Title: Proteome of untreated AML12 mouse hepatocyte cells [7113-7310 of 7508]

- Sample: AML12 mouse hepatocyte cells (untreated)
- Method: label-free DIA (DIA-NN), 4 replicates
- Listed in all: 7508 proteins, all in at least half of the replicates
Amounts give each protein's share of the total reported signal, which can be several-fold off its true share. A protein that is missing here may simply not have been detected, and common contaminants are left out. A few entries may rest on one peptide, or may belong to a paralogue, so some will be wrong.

Sirt7 (NAD-dependent protein deacetylase sirtuin-7): 4 ppm; Glyctk (Glycerate kinase): 4 ppm, detected in 2 of 4; Mcam (Cell surface glycoprotein MUC18): 4 ppm, detected in 2 of 4; Mgat5 (Alpha-1,6-mannosylglycoprotein 6-beta-N-acetylglucosaminyltransferase A): 4 ppm; Ptpn7 (Tyrosine-protein phosphatase non-receptor type 7): 4 ppm; Bmpr2 (Bone morphogenetic protein receptor type-2): 4 ppm; Znhit3 (Zinc finger HIT domain-containing protein 3): 4 ppm, detected in 3 of 4; Ghdc (GH3 domain-containing protein): 4 ppm, detected in 3 of 4; Clmn (Calmin): 4 ppm, detected in 2 of 4; Fgfr2/Fgfr3 (Fibroblast growth factor receptor 2): 3.9 ppm; Wrap73 (WD repeat-containing protein WRAP73): 3.9 ppm; Pax2 (Paired box protein Pax-2): 3.9 ppm; Mrm2 (rRNA methyltransferase 2, mitochondrial): 3.9 ppm; Lcorl (Ligand-dependent nuclear receptor corepressor-like protein): 3.9 ppm; Erf (ETS domain-containing transcription factor ERF): 3.9 ppm; Homer1 (Homer protein homolog 1): 3.9 ppm; Taf3 (Transcription initiation factor TFIID subunit 3): 3.9 ppm, detected in 3 of 4; Med19 (Mediator of RNA polymerase II transcription subunit 19): 3.9 ppm, detected in 2 of 4; Trim35 (E3 ubiquitin-protein ligase TRIM35): 3.8 ppm; Tnfaip8 (Tumor necrosis factor alpha-induced protein 8): 3.8 ppm; Emsy (BRCA2-interacting transcriptional repressor EMSY): 3.8 ppm; Fchsd1 (F-BAR and double SH3 domains protein 1): 3.8 ppm, detected in 3 of 4; Mnt (Max-binding protein MNT): 3.8 ppm; Cdkl5 (Cyclin-dependent kinase-like 5): 3.8 ppm, detected in 3 of 4; Ahdc1 (Transcription factor Gibbin): 3.8 ppm, detected in 3 of 4; Hacl1 (2-hydroxyacyl-CoA lyase 1): 3.8 ppm, detected in 2 of 4; Rb1 (Retinoblastoma-associated protein): 3.8 ppm, detected in 3 of 4.
Fastkd1 (FAST kinase domain-containing protein 1, mitochondrial): 3.8 ppm; Zcchc4 (rRNA N(6)-adenosine-methyltransferase ZCCHC4): 3.8 ppm; Slc49a4 (Solute carrier family 49 member 4): 3.8 ppm, detected in 2 of 4; Slc25a28 (Mitoferrin-2): 3.8 ppm; Chsy3 (Chondroitin sulfate synthase 3): 3.8 ppm; Cenpi (Centromere protein I): 3.8 ppm, detected in 3 of 4; Rbm4b (RNA-binding protein 4B): 3.8 ppm; Blzf1 (Golgin-45): 3.8 ppm; Cd1d1 (Antigen-presenting glycoprotein CD1d1): 3.8 ppm; Foxo3 (Forkhead box protein O3): 3.8 ppm; Ankib1 (Ankyrin repeat and IBR domain-containing protein 1): 3.8 ppm, detected in 3 of 4; Timp2 (Metalloproteinase inhibitor 2): 3.7 ppm, detected in 3 of 4; Dysf (Dysferlin): 3.7 ppm, detected in 3 of 4; Mplkip (M-phase-specific PLK1-interacting protein): 3.7 ppm; Epc1 (Enhancer of polycomb homolog 1): 3.7 ppm; Iffo2 (Intermediate filament family orphan 2): 3.7 ppm; Zc3h8 (Zinc finger CCCH domain-containing protein 8): 3.7 ppm; Gfod1 (Glucose-fructose oxidoreductase domain-containing protein 1): 3.7 ppm, detected in 3 of 4; Pbxip1 (Pre-B-cell leukemia transcription factor-interacting protein 1): 3.7 ppm, detected in 3 of 4; Znf318 (Zinc finger protein 318): 3.7 ppm; Tstd2 (Thiosulfate sulfurtransferase/rhodanese-like domain-containing protein 2): 3.7 ppm; Tbc1d31 (TBC1 domain family member 31): 3.7 ppm; Psenen (Gamma-secretase subunit PEN-2): 3.7 ppm, detected in 3 of 4; Sac3d1 (SAC3 domain-containing protein 1): 3.7 ppm; Cdr2l (Cerebellar degeneration-related protein 2-like): 3.7 ppm; Fdxacb1 (Ferredoxin-fold anticodon-binding domain-containing protein 1 homolog): 3.7 ppm, detected in 3 of 4; Kansl1 (KAT8 regulatory NSL complex subunit 1): 3.7 ppm.
Slc10a2 (Ileal sodium/bile acid cotransporter): 3.6 ppm; Paqr4 (Progestin and adipoQ receptor family member 4): 3.6 ppm; Ak5 (Adenylate kinase isoenzyme 5): 3.6 ppm, detected in 3 of 4; Gabpb1 (GA-binding protein subunit beta-1): 3.6 ppm; Tiam2 (Rho guanine nucleotide exchange factor TIAM2): 3.6 ppm; Haus2 (HAUS augmin-like complex subunit 2): 3.6 ppm; Cmtm6 (CKLF-like MARVEL transmembrane domain-containing protein 6): 3.6 ppm, detected in 3 of 4; Clcn4 (H(+)/Cl(-) exchange transporter 4): 3.6 ppm; Mthfd2l (Bifunctional methylenetetrahydrofolate dehydrogenase/cyclohydrolase 2, mitochondrial): 3.6 ppm, detected in 3 of 4; Mcrip2 (MAPK regulated corepressor interacting protein 2): 3.6 ppm, detected in 3 of 4; Dzip1l (Cilium assembly protein DZIP1L): 3.6 ppm; Wdr19 (WD repeat-containing protein 19): 3.6 ppm; Mlxipl (Carbohydrate-responsive element-binding protein): 3.6 ppm, detected in 3 of 4; Ip6k1 (Inositol hexakisphosphate kinase 1): 3.6 ppm, detected in 3 of 4; Znf740 (Zinc finger protein 740): 3.6 ppm; Hjurp (Holliday junction recognition protein): 3.6 ppm; Trex1 (Three-prime repair exonuclease 1): 3.6 ppm; Q3TTL0 (Uncharacterized protein C3orf38 homolog): 3.6 ppm, detected in 3 of 4; Numbl (Numb-like protein): 3.5 ppm; Nipa2 (Magnesium transporter NIPA2): 3.5 ppm; Pan2 (PAN2-PAN3 deadenylation complex catalytic subunit Pan2): 3.5 ppm; Hdac8 (Histone deacetylase 8): 3.5 ppm; Pias1 (E3 SUMO-protein ligase PIAS1): 3.5 ppm; Bclaf3 (BCLAF1 and THRAP3 family member 3): 3.5 ppm, detected in 3 of 4; Leng9 (Leukocyte receptor cluster member 9): 3.5 ppm; Akap8l (A-kinase anchor protein 8-like): 3.5 ppm, detected in 3 of 4; Rilpl2/Rilpl1 (RILP-like protein 2): 3.5 ppm, detected in 2 of 4.
Gjb3 (Gap junction beta-3 protein): 3.5 ppm; Aggf1 (Angiogenic factor with G patch and FHA domains 1): 3.5 ppm, detected in 3 of 4; Faap24 (Fanconi anemia core complex-associated protein 24): 3.5 ppm; Saraf (Store-operated calcium entry-associated regulatory factor): 3.5 ppm, detected in 2 of 4; B4galt5 (Beta-1,4-galactosyltransferase 5): 3.5 ppm; Ing5 (Inhibitor of growth protein 5): 3.5 ppm; Ss18 (Protein SSXT): 3.5 ppm; Fam89b (Leucine repeat adapter protein 25): 3.5 ppm, detected in 2 of 4; Gprc5b (G-protein coupled receptor family C group 5 member B): 3.5 ppm; Mex3c (RNA-binding E3 ubiquitin-protein ligase MEX3C): 3.5 ppm; Col12a1 (Collagen alpha-1(XII) chain): 3.5 ppm, detected in 3 of 4; Fbxl12 (F-box/LRR-repeat protein 12): 3.5 ppm; Tab3 (TGF-beta-activated kinase 1 and MAP3K7-binding protein 3): 3.5 ppm; Tmc6 (Transmembrane channel-like protein 6): 3.4 ppm; Parp10 (Protein mono-ADP-ribosyltransferase PARP10): 3.4 ppm; Arid4a (AT-rich interactive domain-containing protein 4A): 3.4 ppm, detected in 3 of 4; Micall1 (MICAL-like protein 1): 3.4 ppm; Cacnb3 (Voltage-dependent L-type calcium channel subunit beta-3): 3.4 ppm; Ebf3/Ebf2 (Transcription factor COE3): 3.4 ppm; Cbr3 (Carbonyl reductase [NADPH] 3): 3.4 ppm, detected in 2 of 4; Hoga1 (4-hydroxy-2-oxoglutarate aldolase, mitochondrial): 3.4 ppm, detected in 2 of 4; Smarcd3 (SWI/SNF-related matrix-associated actin-dependent regulator of chromatin subfamily D member 3): 3.4 ppm; Sik2 (Serine/threonine-protein kinase SIK2): 3.4 ppm; Efnb1 (Ephrin-B1): 3.4 ppm; Uqcc4 (Ubiquinol-cytochrome c reductase complex assembly factor 4): 3.4 ppm; Gpc6 (Glypican-6): 3.3 ppm, detected in 3 of 4; Dus1l (tRNA-dihydrouridine(16/17) synthase [NAD(P)(+)]-like): 3.3 ppm.
Uba52 (Ubiquitin-ribosomal protein eL40 fusion protein): 3.3 ppm; Pcgf6 (Polycomb group RING finger protein 6): 3.3 ppm; Ppp6r2 (Serine/threonine-protein phosphatase 6 regulatory subunit 2): 3.3 ppm, detected in 2 of 4; Wdr47 (WD repeat-containing protein 47): 3.3 ppm; Usp54 (Ubiquitin carboxyl-terminal hydrolase 54): 3.3 ppm; Dhrs3 (Short-chain dehydrogenase/reductase 3): 3.2 ppm, detected in 2 of 4; Parp12 (Protein mono-ADP-ribosyltransferase PARP12): 3.2 ppm; Dmac1 (Distal membrane-arm assembly complex protein 1): 3.2 ppm; Rad17 (Cell cycle checkpoint protein RAD17): 3.2 ppm, detected in 3 of 4; Sorl1 (Sortilin-related receptor): 3.2 ppm, detected in 3 of 4; Oasl1 (2'-5'-oligoadenylate synthase-like protein 1): 3.2 ppm, detected in 3 of 4; Dqx1 (ATP-dependent RNA helicase homolog DQX1): 3.2 ppm, detected in 3 of 4; Pnkd (Probable thioesterase PNKD): 3.2 ppm; Pttg1 (Securin): 3.2 ppm; Dock2 (Dedicator of cytokinesis protein 2): 3.2 ppm, detected in 2 of 4; Nek4 (Serine/threonine-protein kinase Nek4): 3.2 ppm, detected in 3 of 4; Wdr54 (WD repeat-containing protein 54): 3.2 ppm, detected in 3 of 4; Gon4l (GON-4-like protein): 3.1 ppm; Traf3ip2 (E3 ubiquitin ligase TRAF3IP2): 3.1 ppm; Cndp1 (Beta-Ala-His dipeptidase): 3.1 ppm; Tcf12 (Transcription factor 12): 3.1 ppm; Smim8 (Small integral membrane protein 8): 3.1 ppm, detected in 3 of 4; Mtfmt (Methionyl-tRNA formyltransferase, mitochondrial): 3.1 ppm, detected in 3 of 4; Lrrc8e (Volume-regulated anion channel subunit LRRC8E): 3.1 ppm; Bbs2 (BBSome complex member BBS2): 3.1 ppm; Ugt3a1 (UDP-glucuronosyltransferase 3A1): 3.1 ppm, detected in 2 of 4; Dynll2 (Dynein light chain 2, cytoplasmic): 3.1 ppm.
Inpp4b (Type II inositol 3,4-bisphosphate 4-phosphatase): 3.1 ppm, detected in 3 of 4; Armc5 (Armadillo repeat-containing protein 5): 3 ppm; Crp (C-reactive protein): 3 ppm, detected in 2 of 4; Tsc22d1 (TSC22 domain family protein 1): 3 ppm; N4bp2l2 (NEDD4-binding protein 2-like 2): 3 ppm; Poll (DNA polymerase lambda): 3 ppm, detected in 3 of 4; Q99KU6 (Bombesin receptor-activated protein C6orf89 homolog): 3 ppm; Chfr (E3 ubiquitin-protein ligase CHFR): 3 ppm, detected in 3 of 4; Stk11 (Serine/threonine-protein kinase STK11): 3 ppm, detected in 3 of 4; Arhgap19 (Rho GTPase-activating protein 19): 3 ppm, detected in 3 of 4; Tgfa (Protransforming growth factor alpha): 3 ppm; Znhit1 (Zinc finger HIT domain-containing protein 1): 3 ppm; Adh1 (Alcohol dehydrogenase 1): 3 ppm, detected in 2 of 4; Ttf1 (Transcription termination factor 1): 2.9 ppm; Cdyl2 (Chromodomain Y-like protein 2): 2.9 ppm; Septin3 (Neuronal-specific septin-3): 2.9 ppm, detected in 2 of 4; Tmcc3 (Transmembrane and coiled-coil domain protein 3): 2.9 ppm; Pcbp4 (Poly(rC)-binding protein 4): 2.9 ppm; Tmem222 (Transmembrane protein 222): 2.9 ppm; Spns1 (Protein spinster homolog 1): 2.9 ppm, detected in 3 of 4; Kxd1 (KxDL motif-containing protein 1): 2.9 ppm; Lyrm9 (LYR motif-containing protein 9): 2.9 ppm; Tgtp2/Tgtp1 (T-cell-specific guanine nucleotide triphosphate-binding protein 2): 2.8 ppm, detected in 2 of 4; Atp13a2 (Polyamine-transporting ATPase 13A2): 2.8 ppm, detected in 3 of 4; L3mbtl2 (Lethal(3)malignant brain tumor-like protein 2): 2.8 ppm; Rwdd2b (RWD domain-containing protein 2B): 2.8 ppm; Pcgf5 (Polycomb group RING finger protein 5): 2.8 ppm.
Mmtag2 (Multiple myeloma tumor-associated protein 2 homolog): 2.8 ppm; Zcchc17 (Zinc finger CCHC domain-containing protein 17): 2.8 ppm, detected in 2 of 4; Tmem208 (Transmembrane protein 208): 2.8 ppm; Nthl1 (Endonuclease III-like protein 1): 2.8 ppm; Q8BN57 (Protein C3orf33 homolog): 2.8 ppm, detected in 3 of 4; Adipor1 (Adiponectin receptor protein 1): 2.8 ppm; Alpl (Alkaline phosphatase, tissue-nonspecific isozyme): 2.8 ppm, detected in 3 of 4; Rfx3 (Transcription factor RFX3): 2.8 ppm, detected in 2 of 4; Srek1ip1 (Protein SREK1IP1): 2.8 ppm; Rab2b (Ras-related protein Rab-2B): 2.8 ppm, detected in 3 of 4; Cby1 (Protein chibby homolog 1): 2.8 ppm; Jade2 (E3 ubiquitin-protein ligase Jade-2): 2.7 ppm; Tepsin (AP-4 complex accessory subunit Tepsin): 2.7 ppm, detected in 3 of 4; Fam20c (Extracellular serine/threonine protein kinase FAM20C): 2.7 ppm, detected in 3 of 4; Resf1 (Retroelement silencing factor 1): 2.7 ppm; Cln8 (Protein CLN8): 2.7 ppm, detected in 2 of 4; Efcab14 (EF-hand calcium-binding domain-containing protein 14): 2.7 ppm; Ncf2 (Neutrophil cytosol factor 2): 2.7 ppm, detected in 2 of 4; Sh3bp5l (SH3 domain-binding protein 5-like): 2.7 ppm; Cd180 (CD180 antigen): 2.6 ppm; Atrip (ATR-interacting protein): 2.6 ppm, detected in 2 of 4; Nek1 (Serine/threonine-protein kinase Nek1): 2.6 ppm; Camkk2 (Calcium/calmodulin-dependent protein kinase kinase 2): 2.6 ppm, detected in 3 of 4; Ndufaf6 (NADH dehydrogenase (ubiquinone) complex I, assembly factor 6): 2.6 ppm, detected in 2 of 4; Igsf3 (Immunoglobulin superfamily member 3): 2.6 ppm, detected in 3 of 4; Slc41a3 (Solute carrier family 41 member 3): 2.6 ppm, detected in 3 of 4; Mvb12b (Multivesicular body subunit 12B): 2.6 ppm.
Smyd4 (Protein-lysine N-methyltransferase SMYD4): 2.5 ppm; Ung (Uracil-DNA glycosylase): 2.5 ppm; Cyp4b1 (Cytochrome P450 4B1): 2.5 ppm, detected in 2 of 4; Eml1 (Echinoderm microtubule-associated protein-like 1): 2.5 ppm, detected in 3 of 4; Rbks (Ribokinase): 2.5 ppm, detected in 2 of 4; Itih5 (Inter-alpha-trypsin inhibitor heavy chain H5): 2.5 ppm; Dtx2 (Probable E3 ubiquitin-protein ligase DTX2): 2.5 ppm; Ofd1 (Centriole and centriolar satellite protein OFD1): 2.5 ppm; Pde4d (3',5'-cyclic-AMP phosphodiesterase 4D): 2.5 ppm, detected in 3 of 4.